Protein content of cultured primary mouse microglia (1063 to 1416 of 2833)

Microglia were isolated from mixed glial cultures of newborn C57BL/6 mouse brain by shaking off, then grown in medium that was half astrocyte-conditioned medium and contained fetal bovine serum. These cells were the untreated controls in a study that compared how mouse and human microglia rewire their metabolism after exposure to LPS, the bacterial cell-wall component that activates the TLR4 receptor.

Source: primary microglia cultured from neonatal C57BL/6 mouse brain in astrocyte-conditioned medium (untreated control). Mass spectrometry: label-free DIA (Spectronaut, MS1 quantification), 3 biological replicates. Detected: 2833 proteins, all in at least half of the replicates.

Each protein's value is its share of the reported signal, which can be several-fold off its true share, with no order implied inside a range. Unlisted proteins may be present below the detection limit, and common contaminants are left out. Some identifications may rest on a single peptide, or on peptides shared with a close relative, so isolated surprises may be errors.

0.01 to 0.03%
- Abhd14b
- Abhd16a
- Abr
- Abracl
- Acad10
- Acad8
- Acbd3
- Acbd5
- Acly
- Acot9
- Acsl1
- Acss1
- Actr1a
- Adam10
- Add3
- Adpgk
- Adprh
- Aldh18a1
- Aldh1l1
- Aldh4a1
- Aldoc
- Alg2
- Alg8
- Alyref
- Amdhd2
- Ankfy1
- Ap3m1
- Apeh
- Apex1
- Aph1a
- Api5
- Apoo
- Apool
- Aprt
- Arf5
- Arhgap1
- Arhgef7
- Asl
- Asrgl1
- Atg3
- Atl2
- Atox1
- Atp1b3
- Atp5mk
- Atp6v0d2
- Bsg
- Bst2
- C1qb
- Cab39
- Camk1d
- Camk2d
- Capn1
- Cbr4
- Cc2d1b
- Ccdc47
- Cct5
- Cd44
- Cdc37
- Chid1
- Cmas
- Cmtm3
- Cnp
- Coa3
- Commd1
- Copg1
- Coro7
- Cpt2
- Crat
- Cryl1
- Csk
- Csnk2a1
- Ctbp1
- Ctsl
- Cybc1
- Dbt
- Dctn1
- Dctn3
- Ddah1
- Derl1
- Dhodh
- Dhx15
- Dhx9
- Dnaja1
- Dnm1l
- Dpp3
- Dync1i2
- Dync1li2
- Dynlrb1
- Eea1
- Eef1b
- Eif2s3x
- Eif3d
- Eif3e
- Eif3g
- Eif3h
- Eif3k
- Eif4a2
- Eif4b
- Eif4e
- Elmod2
- Emc6
- Emc8
- Eml2
- Eprs1
- Fam162a
- Farsa
- Fasn
- Fcgr1
- Fcho2
- Fis1
- Fkbp1a
- Fkbp3
- Flot2
- Fmnl1
- Fndc3a
- Fundc2
- Gaa
- Gclc
- Gclm
- Gde1
- Gdi1
- Gdpd1
- Glod4
- Glrx
- Glrx3
- Gls
- Glul
- Gm2a
- Gspt1
- Gstm5
- Gsto1
- Hacd2
- Hacd3
- Hagh
- Hdac1
- Hdlbp
- Hm13
- Hmgb2
- Hmox2
- Hnrnpab
- Hnrnpd
- Hnrnpul2
- Hpcal1
- Hspa2
- Htatip2
- Htra2
- Ifi204
- Ifi211
- Il16
- Itga5
- Itgb5
- Kars1
- Kdelr1/Kdelr2
- Kif1c/Kif1a/Kif1b
- Kif5b
- Kpna3
- Kpna4
- Kpna6
- Lactb
- Lamtor3
- Letm1
- Lgals1
- Lilrb4a
- Lman2l
- Lmnb2
- Lonp1
- Lrp1b
- Lta4h
- Ltc4s
- Lyn
- Macf1
- Magoh/Magohb
- Magt1
- Man2a1
- Map2k1
- Mapk14
- Marchf5
- Mars1
- Mat2b
- Matr3
- Mccc1
- Mccc2
- Me2
- Mgst1
- Mob2
- Mogs
- Mpc1
- Msmo1
- Mug1
- Myg1
- Myl12b
- Myo1e
- Naa50
- Napg
- Ndufa6
- Ndufs4
- Ndufs5
- Ndufs8
- Nedd8
- Nes
- Nln
- Nme3
- Nmt1
- Nono
- Nqo2
- Nsfl1c
- Nutf2
- Ormdl3/Ormdl2
- Otulinl
- P4ha1
- Paics
- Pc
- Pcbd2
- Pcna
- Pdhx
- Pdlim5
- Pfkm
- Pfn2
- Pgam5
- Pgm1
- Pgrmc2
- Picalm
- Pigu
- Pip4p1
- Pitrm1
- Plaa
- Plxnb2
- Pml
- Pnpt1
- Ppp2r2a
- Ppp3ca
- Prep
- Prmt5
- Prpf19
- Psmb5
- Psmb7
- Psmb9
- Psmc3
- Psmc6
- Psmd1
- Psmd11
- Psmd14
- Psmd5
- Ptgr2
- Ptms
- Ptpa
- Q91V76, Ester hydrolase C11orf54 homolog
- Qars1
- Qpctl
- Rab11fip5
- Rab5b
- Rala
- Ralb
- Rap1a
- Rars1
- Reep5
- Rheb
- Rhob
- Rhot1
- Rida
- Rmdn1
- Rnf13
- RO60
- Rpl32
- Rpl37a
- Rpl38
- Rplp2
- Rps10
- Rps14
- Rps24
- Rps6ka3
- Rsu1
- RTRAF
- Ruvbl2
- Sae1
- Sars1
- Scamp2
- Scamp4
- Sccpdh
- Sec23b
- Sec23ip
- Sec31a
- Septin11
- Septin8
- Septin9
- Sf3b3
- Siglec1
- Sigmar1
- Slc12a9
- Slc26a11
- Slc44a2
- Slc7a8
- Smpd1
- Smpdl3a
- Snrnp70
- Snrpa/Snrpb2
- Snrpd2
- Snx12
- Snx6
- Sppl2a
- Sptlc2
- Sri
- Srm
- Srrt
- Sting1
- Strap
- Sugt1
- Sumo1
- Swap70
- Syvn1
- Tardbp
- Tbca
- Thoc1
- Timm44
- Timm50
- Tlr2
- Tmbim6
- Tmco1
- Tmed5
- Tmem106b
- Tmem160
- Tmem165
- Tmem167a
- Tmem19
- Tmem30a
- Tmem65
- Tmpo
- Tnpo1
- Tomm20
- Tomm70
- Tpm1
- Tpp2
- Tpr
- Tpt1
- Trappc3
- Tsn
- Tst
- Tubb3
- Ube2g2
- Ube2m
- Uqcr10
- Uqcrb
- Vac14
- Vps16
- Vps18
- Vps39
- Vps4b
- Washc4
- Washc5
- Xpo1
- Ybx1
- Zdhhc17/Zdhhc13
- Zmpste24
- Znhit6